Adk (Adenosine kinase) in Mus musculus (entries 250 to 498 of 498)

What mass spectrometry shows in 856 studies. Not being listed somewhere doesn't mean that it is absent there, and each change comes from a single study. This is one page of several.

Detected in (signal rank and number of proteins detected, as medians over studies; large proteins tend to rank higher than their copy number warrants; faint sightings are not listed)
• brainstem  rank 1300 of 5000 (2 studies, 1000 to 1600)
• quadriceps muscle  rank 1100 of 3100 (3 studies, 700 to 1700)
• Neuro-2a cells  rank 1600 of 6900 (3 studies, 1100 to 1800)
• forebrain excitatory neurons  rank 1300 of 4700 (1 study)
• tibialis anterior muscle  rank 860 of 2000 (3 studies, 560 to 1100)
• primary neurons  rank 1900 of 9200 (1 study)
• brain endothelial cells  rank 1200 of 3700 (6 studies, 290 to 1800)
• podocytes  rank 1400 of 5500 (2 studies, 1100 to 1800)
• kidney medullary cells  rank 1300 of 4200 (1 study)
• cultured microglia  rank 1600 of 7000 (1 study)
• ventral mesencephalon  rank 760 of 1500 (1 study)
• bEnd.3 cells  rank 1500 of 5300 (2 studies, 1200 to 1700)
• cortical GFP-negative cells  rank 1300 of 3900 (2 studies, 1200 to 1300)
• synovial fluid  rank 890 of 2000 (1 study)
• macrophages  rank 1500 of 5500 (2 studies, 840 to 2100)
• embryonic stem cells  rank 1400 of 5000 (24 studies, middle half 1000 to 1800)
• BMA3.1A7 cells  rank 1500 of 5500 (1 study)
• glomerulus  rank 1300 of 4200 (5 studies, 840 to 2300)
• C2C12 myotubes  rank 1300 of 3700 (4 studies, 840 to 2800)
• Hoxb8-FL cells  rank 1100 of 2600 (1 study)
• mIMCD-3 cells  rank 1500 of 5100 (2 studies, 1000 to 1900)
• medial prefrontal cortex  rank 1000 of 2400 (1 study)
• C2C12 myoblasts  rank 880 of 1700 (1 study)
• cortical thymic epithelial cells  rank 1200 of 2900 (1 study)
• rod photoreceptors  rank 700 of 1100 (1 study)
• kidney tubules  rank 1700 of 6100 (2 studies, 1400 to 1900)
• dentate gyrus granule cell layer  rank 1300 of 3700 (1 study)
• back skin  rank 1300 of 3600 (1 study)
• medial forebrain bundle  rank 830 of 1500 (1 study)
• LSK hematopoietic stem and progenitor cells  rank 850 of 1500 (1 study)
• gastruloids  rank 1600 of 5000 (1 study)
• activated CD4+ T cells  rank 1500 of 4600 (2 studies, 1400 to 1600)
• ML-1 cells  rank 1900 of 7000 (1 study)
• liver endothelial cells  rank 1400 of 4100 (1 study)
• aortic root  rank 1100 of 2400 (1 study)
• caudate putamen  rank 870 of 1500 (1 study)
• motor cortex  rank 1000 of 2100 (1 study)
• colon enterocytes  rank 890 of 1500 (1 study)
• MutuDC cells  rank 1900 of 6400 (1 study)
• colon absorptive progenitor cells  rank 940 of 1600 (1 study)
• cerebrospinal fluid  rank 1000 of 1900 (3 studies, 1000 to 1200)
• primary myoblasts  rank 1700 of 5000 (2 studies, 910 to 2500)
• KPK cells  rank 1400 of 3700 (1 study)
• Th17 cells  rank 1600 of 4600 (2 studies, 1600 to 1700)
• MIN6 cells  rank 1800 of 5600 (2 studies, 1000 to 2600)
• muscle satellite cells  rank 1300 of 2700 (1 study)
• microglia  rank 1800 of 5600 (10 studies, middle half 1600 to 2300)
• lung tumor-derived cells  rank 1100 of 2000 (1 study)
• Pfa1 embryonic fibroblasts  rank 1100 of 1900 (1 study)
• dorsal root ganglion macrophages  rank 1100 of 1900 (1 study)
• activated T cells  rank 1200 of 2300 (1 study)
• bone marrow-derived macrophages (Mus musculus with Mycobacterium avium)  rank 1200 of 2100 (1 study)
• T-cell blasts  rank 1600 of 4100 (1 study)
• renal proximal tubule cells  rank 1200 of 2000 (1 study)
• cortical cultures (Mus musculus with Human alphaherpesvirus 1)  rank 1600 of 4100 (1 study)
• circle of Willis  rank 1600 of 4000 (1 study)
• frontal cortex  rank 1900 of 5400 (2 studies, 1200 to 2500)
• 3T3-L1 adipocytes  rank 1400 of 3000 (1 study)
• nucleus accumbens  rank 1000 of 1500 (3 studies, 870 to 1100)
• cortical neurons (Mus musculus with West Nile virus)  rank 1800 of 4800 (1 study)
• spermatogonia  rank 2000 of 5900 (2 studies, 1200 to 2900)
• hippocampal CA pyramidal cell layer  rank 1600 of 3800 (1 study)
• bone marrow-derived dendritic cells  rank 1500 of 3200 (1 study)
• triceps brachii muscle  rank 1200 of 2000 (1 study)
• tail tendon  rank 1300 of 2300 (1 study)
• cortical neurons  rank 2000 of 5500 (7 studies, 1100 to 2700)
• RIL-175 cells  rank 1200 of 1900 (1 study)
• inhibitory forebrain neurons  rank 1700 of 3800 (1 study)
• EpH4 cells  rank 1200 of 1800 (1 study)
• dentate gyrus  rank 1700 of 3800 (2 studies, 1100 to 2400)
• bone marrow monocytes  rank 1800 of 4100 (1 study)
• superior mesenteric artery  rank 1400 of 2400 (1 study)
• saliva  rank 1500 of 2700 (1 study)
• fetal liver HSPCs  rank 1800 of 3800 (1 study)
• Y1 cells  rank 1800 of 3400 (1 study)
• colon epithelium (Mus musculus with Citrobacter rodentium)  rank 2500 of 6300 (1 study)
• bone marrow-derived dendritic cells (Mus musculus with Murine coronavirus)  rank 1600 of 2600 (1 study)
• sperm  rank 2100 of 4600 (2 studies, 2100 to 2200)
• Pfa1 cells  rank 2100 of 4100 (1 study)
• gastric epithelial cells  rank 2200 of 4400 (1 study)
• cultured hippocampal neurons  rank 2200 of 4400 (1 study)
• osteoclasts  rank 2000 of 3400 (1 study)
• liver-recruited macrophages  rank 2300 of 4600 (1 study)
• hippocampal graft (Homo sapiens with Mus musculus)  rank 3100 of 7600 (1 study)
• γδT17 cells  rank 2800 of 6100 (1 study)
• alveolar macrophages  rank 2400 of 4000 (1 study)
• J774A.1 cells  rank 2900 of 5900 (1 study)
• midbrain  rank 3000 of 5100 (1 study)
• mammary xenograft tumor (Homo sapiens with Mus musculus)  rank 5300 of 8100 (1 study)

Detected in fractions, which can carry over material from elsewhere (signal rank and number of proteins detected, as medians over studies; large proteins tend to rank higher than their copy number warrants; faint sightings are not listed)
• liver, membranes  rank 83 of 3500 (1 study)
• liver, cytoplasm  rank 160 of 6600 (1 study)
• liver, post-nuclear supernatant  rank 130 of 3800 (1 study)
• liver, extracellular vesicles  rank 88 of 1400 (1 study)
• brain microvessels, microvascular fragments  rank 320 of 9100 (1 study)
• liver, nuclear extract  rank 290 of 6500 (1 study)
• mast cell intracellular traps, secretome  rank 80 of 440 (1 study)
• primary hepatocytes, culture medium  rank 210 of 2900 (1 study)
• hepatocytes, culture medium  rank 150 of 1400 (1 study)
• Melan-A cells, extracellular vesicles  rank 120 of 830 (1 study)
• liver, extracellular matrix  rank 230 of 2800 (1 study)
• mast cells, secretome  rank 83 of 340 (1 study)
• mesothelial cells, cytosol  rank 360 of 4200 (1 study)
• 67NR cells, extracellular vesicles  rank 130 of 510 (1 study)
• lung, nuclear extract  rank 500 of 7400 (1 study)
• hippocampus, cytosol  rank 530 of 7800 (1 study)
• cerebral cortex, cytosol  rank 550 of 8200 (1 study)
• embryonic fibroblasts, cytoplasm  rank 300 of 2000 (1 study)
• lung, extracellular vesicles  rank 420 of 3600 (1 study)
• small intestine, extracellular vesicles  rank 220 of 900 (1 study)
• gonadal white adipocytes, culture medium  rank 620 of 6900 (1 study)
• cultured cancer cell lines, extracellular vesicles  rank 290 of 1400 (1 study)
• embryonic stem cells, chromatin  rank 750 of 7900 (1 study)
• brain, extracellular vesicles  rank 250 of 870 (1 study)
• heart left ventricle, soluble fraction  rank 530 of 3800 (1 study)
• hepatic stellate cells, cytosol  rank 520 of 3100 (1 study)
• C2C12 cells, cytoplasm  rank 800 of 6900 (1 study)
• reprogrammed hepatocytes, culture medium  rank 400 of 1700 (1 study)
• liver, mitochondria  rank 420 of 1900 (2 studies, 310 to 540)
• astrocytes, culture medium  rank 570 of 3400 (1 study)
• skeletal muscle, cytosol  rank 410 of 1500 (1 study)
• gastrocnemius muscle, soluble fraction  rank 700 of 4300 (1 study)
• hippocampus, soluble fraction  rank 420 of 1500 (1 study)
• lung, soluble fraction  rank 480 of 1900 (1 study)
• MH-S cells, extracellular vesicles  rank 740 of 4300 (1 study)
• tail tendon, soluble fraction  rank 580 of 2600 (1 study)
• heart, membranes  rank 710 of 3800 (2 studies, 600 to 820)
• lung, insoluble fraction  rank 510 of 2000 (1 study)
• iKras PDAC cells, OOPS organic phase  rank 620 of 2800 (1 study)
• brain endothelial cells, extracellular vesicles  rank 820 of 4900 (1 study)
• small intestinal epithelial cells, cytosol  rank 830 of 4900 (1 study)
• primary myoblasts, cytoplasm  rank 740 of 3800 (1 study)
• primary hepatocytes, insoluble fraction  rank 560 of 2200 (1 study)
• pancreas, soluble fraction  rank 780 of 4000 (1 study)
• stem cells, chromatin  rank 840 of 4600 (1 study)
• bone marrow neutrophils, neutrophil extracellular traps  rank 850 of 4600 (1 study)
• retina outer nuclear layer, outer nuclear layer  rank 720 of 3200 (1 study)
• cerebral cortex, synaptosomes  rank 1200 of 8100 (1 study)
• embryonic fibroblasts, membranes  rank 880 of 3700 (1 study)
• kidney, nuclear extract  rank 1300 of 7200 (1 study)
• bone marrow neutrophils, neutrophil extracellular traps (Mus musculus with SFTS virus)  rank 970 of 4200 (1 study)
• embryonic stem cells, cytosol  rank 860 of 3300 (1 study)
• brain, synaptic vesicles  rank 880 of 3100 (1 study)
• retina, membranes  rank 1000 of 4200 (1 study)
• brain, synaptoneurosomes  rank 1000 of 4300 (1 study)
• retina photoreceptor segments, photoreceptor segments  rank 900 of 3000 (1 study)
• embryonic stem cells, nucleus  rank 1100 of 4200 (1 study)
• cerebral cortex, synaptoneurosomes  rank 1600 of 8600 (1 study)
• striatum, synaptosomes  rank 1500 of 7800 (1 study)
• hippocampus, synaptosomes  rank 1500 of 6400 (2 studies, 1400 to 1500)
• inferior colliculus, synaptosome-enriched P2 fraction  rank 1200 of 4700 (1 study)
• bone marrow, cytoplasm  rank 1600 of 7300 (1 study)
• bone marrow, membranes  rank 2100 of 8900 (1 study)

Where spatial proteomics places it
• cytoplasm  liver

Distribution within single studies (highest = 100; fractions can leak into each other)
• left ventricle 100, right ventricle 86, left atrium 47, right atrium 39
• mesangial cells 100, glomerular endothelial cells 71, podocytes 38
• liver 100, lung 49, heart 45, cerebellum 43, down to kidney 37
• liver 100, kidney 18, brain 16
• 4-cell embryo 100, late 2-cell embryo 92, 8-cell embryo 88, late 1-cell embryo 86, down to blastocyst 38
• liver 100, kidney 17, brain 14
• liver 100, heart 42, large intestine 27, kidney 22, down to bone marrow 10
• fractions of neural stem cells: cytosol 100, whole 44, nucleus 3
• fractions of 4T1 cells: small extracellular vesicles 100, large extracellular vesicles 54, 2800 g pellet 22, blebbisomes 13, down to motile vesicles 13

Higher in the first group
• trametinib plus nintedanib (3 days) vs untreated [secreted proteins in concentrated culture supernatant of mouse 9091 pancreatic cancer cells]: 4× (n=3)
• trametinib plus nintedanib (7 days) vs untreated [secreted proteins in concentrated culture supernatant of mouse 9091 pancreatic cancer cells]: 4× (n=3)
• L-carnitine vs none, both under mTOR inhibitor for 5 days [single pre-implantation mouse embryos]: 2.2× (n=4)
• PGN4.9 nanoadjuvant vs no nanoadjuvant, in IL-4-polarised macrophages [bone marrow-derived macrophages from C57BL/6 mice differentiated in culture with M-CSF]: 2.8× (n=3)
• leukemia with homozygous mutant IL7R vs control pro/pre-B cells [sorted CD45-intermediate B220-intermediate IgM-negative pro- and pre-B cell precursors from bone marrow of mice]: 1.5× (n=3)
• 4 weeks vs 1 week of age [brain of C57BL/6J mice]: 1.9× (n=9)
• Zbed6 knockout vs wild type [C2C12 mouse myoblast cells]: 1.6×
• insulin glargine vs vehicle, in Atm knockout [cerebellum of adult mice]: 1.5× (n=3)
• ZNG1 mutant vs wild type, both with Beng50 [cultured mouse cells with mutant ZNG1 vs cultured mouse cells with wild-type ZNG1]: 1.7× (n=4)
• 48 h of epiblast-like cell induction vs untreated [mouse embryonic stem cells (E14TG2a) differentiated towards epiblast-like cells]: 2.9× (n=4)
• 72 h of epiblast-like cell induction vs untreated [mouse embryonic stem cells (E14TG2a) differentiated towards epiblast-like cells]: 3.1× (n=4)
• serum/LIF steady state vs 2iL ground state [mouse E14Tg2a embryonic stem cells]: 4.2× (n=3)
• epiblast-like stem cells (72 h) vs 2iL ground state [mouse E14Tg2a embryonic stem cells]: 3.7× (n=3)
• 2iL to serum/LIF for 3 days vs 2iL [mouse E14Tg2a embryonic stem cells]: 3.9× (n=3)
• 2iL to serum/LIF for 7 days vs 2iL [mouse E14Tg2a embryonic stem cells]: 5.4× (n=3)
• CHIR99021 only (PD0325901 withdrawn) for 3 days vs 2iL [mouse E14Tg2a embryonic stem cells]: 2.2× (n=3)
• XO vs XX wild type [female 1.8 XX mouse embryonic stem cells]: 2.5× (n=6)
• Klhl13 and Dusp9 heterozygous deletion vs XX wild type [female 1.8 XX mouse embryonic stem cells]: 1.7× (n=6)
• epiblast-like cells (48 h differentiation) vs naive embryonic stem cells, both wild type [epiblast-like cells differentiated for 48 h from mouse J1 embryonic stem cells vs naive mouse J1 embryonic stem cells cultured in 2i/LIF]: 3.4× (n=3)
• 48 h vs 0 h [mouse embryonic stem cell-derived gastruloids]: 1.8× (n=3)
• differentiated enterocyte-like state (Wnt inhibition with IWP-2) vs crypt-like state (Wnt stimulation with CHIR99021) [mini-gut organoids grown from mouse Lgr5+ intestinal stem cells in Matrigel]: 1.6× (n=3)
• differentiated (Wnt inhibition, IWP-2) vs crypt-like (Wnt stimulation, CHIR99021) [mini-gut organoids grown in Matrigel from mouse Lgr5+ intestinal stem cells]: 1.6× (n=3)
• 4 weeks vs 1 week of age [kidney of C57BL/6J mice]: 1.7× (n=10)
• Apc/Smad4 intestinal cancer cachexia vs wild-type littermates, females [liver of C57BL/6N-background mice]: 1.4× (n=2)
• NRF1 knockout vs control [liver of adult C57BL/6 mice]: 1.5× (n=12)
• 4 weeks vs 1 week of age [liver of C57BL/6J mice]: 2.3× (n=10)
• p62 T352A knock-in vs p62 wild type, both with hepatocyte Atg7 knockout [cytoplasmic fraction of livers from 3-month-old C57BL/6 mice]: 1.7×
• day 21 vs day 7 of osteogenic differentiation [matrix vesicles isolated from extracellular matrix of MC3T3-E1 mouse osteoblast cultures]: 1.5× (n=3)
• Ndufs4 knockout vs non-targeting control [allograft tumors of mouse melanoma cells grown in C57BL/6 mice]: 1.3× (n=4)

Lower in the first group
• low-quality vs standard-quality feeder layer, medium at 16 h [conditioned medium of lethally irradiated mouse 3T3-J2 fibroblast feeder cells]: 3.3× (n=3)
• Cmtr1 conditional knockout vs control [naive CD4 T cells from mouse lymph nodes, FACS sorted and activated for 20 h on plate-bound anti-CD3 and anti-CD28]: 1.3× (n=4)
• LPS + IL-4 stimulation vs naive [primary B cells from mouse lymph nodes, activated in culture]: 1.5× (n=3)
• activated vs naive [primary B cells from mouse lymph nodes]: 1.7× (n=3)
• blastocyst vs full-grown oocyte [blastocysts from C57BL/6J female x PWK/PhJ male mice, cultured in vitro from 8-cell embryos vs full-grown oocytes of C57BL/6J female mice]: 4× (n=2)
• 12 days after Trypanosoma brucei brucei infection vs before infection, in control Black mice [blood plasma of C57BL/6 (Black) mice]: 1.8× (n=3)
• 12 days after Trypanosoma brucei brucei infection vs before infection, in haptoglobin-knockout mice [blood plasma of haptoglobin-knockout mice]: 1.8× (n=3)
• germline Ucp1 knockout vs wild type [brown adipose tissue of adult mice]: 1.3× (n=8)
• 12 weeks high-fat diet vs chow diet, in wild type [brown adipose tissue of mice]: 1.3× (n=4)
• Emc3 knockout vs floxed control [brown adipose tissue of mice]: 1.8× (n=3)
• CD3/CD28 stimulation for 48 h vs not stimulated, Foxk1 knockout [CD8+ T cells from wild-type mice]: 1.6× (n=4)
• DSS colitis day 80 vs healthy [decellularized extracellular matrix of colon from mice]: 4.6× (n=5)
• wild-type C. rodentium-attached cells (6 dpi) vs uninfected [EpCAM+ colonic epithelial cells sorted from distal colon of C57BL/6 mice]: 2.9× (n=3)
• CRM12 C. rodentium-attached cells (6 dpi) vs uninfected [EpCAM+ colonic epithelial cells sorted from distal colon of C57BL/6 mice]: 2.9× (n=3)
• CYLD-deficient vs wild-type, day 3 of reprogramming [mouse embryonic fibroblasts and early iPSC colonies during reprogramming with Yamanaka factors]: 1.5× (n=3)
• CYLD-deficient vs wild-type, day 4 of reprogramming [mouse embryonic fibroblasts and early iPSC colonies during reprogramming with Yamanaka factors]: 1.6× (n=3)
• 2i + LIF medium vs serum + LIF medium [46C mouse embryonic stem cells]: 1.8× (n=2)
• 8 weeks high-fat diet vs 8 weeks regular chow [epididymal visceral white adipose tissue of mice]: 3.5× (n=5)
• 4 weeks high-fat diet then 4 weeks chow vs 8 weeks regular chow [epididymal visceral white adipose tissue of mice]: 3.3× (n=5)
• wild-type Citrobacter rodentium infection vs uninfected [intestinal epithelial cells isolated from the colon of mice]: 1.7× (n=2)
• unilateral ureteral obstruction vs sham operation [kidney of adult mice]: 1.6× (n=5)
• postnatal day 30 vs postnatal day 1, wild type [whole lenses of postnatal day 30 C57BL/6J mice vs whole lenses of postnatal day 1 C57BL/6J mice]: 1.4× (n=3)
• DEN-induced tumor vs saline-treated liver [mitochondria isolated from liver of adult C3H/HeJ mice]: 2.4× (n=8)
• hepatocyte-specific HyD-LIR-Venus expression (Alb-Cre) vs HyD-LIR flox/flox control without Cre [livers of 5-week-old HyD-LIR flox/flox mice]: 1.9×
• MYC-driven hepatocellular carcinoma (MYC on) vs normal liver (MYC off) [liver of LAP-tTA/tetO-MYC mice]: 2.4× (n=9)
• hepatocyte Tsc1 knockout with RagA GTP vs wild type [livers of adult female mice after 24 h fasting]: 1.4× (n=4)
• hepatocyte-specific Atg7 knockout vs control [cytoplasmic fraction of livers from 3-month-old C57BL/6 mice]: 2×
• IgE and IL-33 vs untreated [cultured primary mouse mast cells]: 1.6× (n=4)
• IL-4 and IL-33 vs untreated [cultured primary mouse mast cells]: 1.5× (n=4)
• 8F mini-oocytes (day 21) vs in vivo fully grown oocytes [oocyte-like cells (mini-oocytes) induced in culture from mouse embryonic stem cells vs fully grown oocytes collected from ovaries of mice]: 1.7× (n=3)
• valinomycin vs vehicle [mouse NIH-3T3 fibroblasts]: 2.4× (n=3)
• activated (CD11a-positive) vs control (CD11a-negative) CD4+ T cells, in wild-type mice [flow-sorted splenic CD4+ T cells from Plasmodium chabaudi-infected mice at day 6 of infection]: 1.6× (n=3)
• activated (CD11a-positive) vs control (CD11a-negative) CD4+ T cells, in P2rx7 knockout mice [flow-sorted splenic CD4+ T cells from Plasmodium chabaudi-infected mice at day 6 of infection]: 1.9× (n=3)

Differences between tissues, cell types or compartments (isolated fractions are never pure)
• MoVes vs small EVs [extracellular vesicles from mouse 4T1 breast cancer cells]: 7× lower (n=3)
• MoVes vs large EVs [extracellular vesicles from mouse 4T1 breast cancer cells]: 4.8× lower (n=3)
• brain capillary fraction vs whole brain lysate [Mus musculus]: 2.7× lower (n=4)
• GFP-positive interneurons vs GFP-negative cells, both from sham mice [Mus musculus]: 1.6× lower (n=6)
• nuclear extract vs cytosolic fraction [fractions of E14 mouse embryonic stem cells]: 9.2× lower (n=2)
• kidney vs liver, ZT4 [Mus musculus nuclear extract]: 6.5× lower (n=3)
• kidney vs liver, ZT7 [Mus musculus nuclear extract]: 3.8× lower (n=3)
• kidney vs liver, ZT10 [Mus musculus nuclear extract]: 9× lower (n=3)
• left atrium vs left ventricle [heart tissue of mice]: 2.1× lower (n=3)
• liver vs kidney [Mus musculus]: 2.8× higher (n=4)
• liver vs brain [Mus musculus]: 6.3× higher (n=2)
• liver vs brain [Mus musculus]: 6.9× higher (n=2)
• lung vs kidney [Mus musculus]: 1.6× lower (n=3)
• lung vs liver [Mus musculus membranes]: 31× lower (n=3)
• lung vs liver, ZT10 [Mus musculus nuclear extract]: 7.5× lower (n=3)
• nucleus vs whole cell input [mouse neural stem cells]: 15× lower (n=4)
• nucleus vs cytosol [mouse neural stem cells]: 35× lower (n=4)
• sorted mast cells vs total peritoneal exudate cells [Mus musculus]: 8.1× higher (n=6)
• podocytes vs endothelial cells [Mus musculus]: 1.9× lower (n=5)
• right atrium vs right ventricle [heart tissue of mice]: 2.1× lower (n=3)
• TIS vs parental cell lysate [Mus musculus T-cell blasts]: 5.2× lower (n=3)
• exosomes vs parental cell lysate [Mus musculus T-cell blasts]: 28× lower (n=3)
• TIS vs parental cell lysate [Mus musculus T-cell blasts]: 31× lower (n=3)
• exosomes vs parental cell lysate [Mus musculus T-cell blasts]: 2.5× lower (n=3)

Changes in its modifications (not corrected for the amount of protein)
• Y341 phosphotyrosine (P55264): Fgfr2 lacking exon 18 vs full-length Fgfr2 [mouse NMuMG mammary epithelial cells stably expressing the indicated construct]: 1.8× lower (n=3)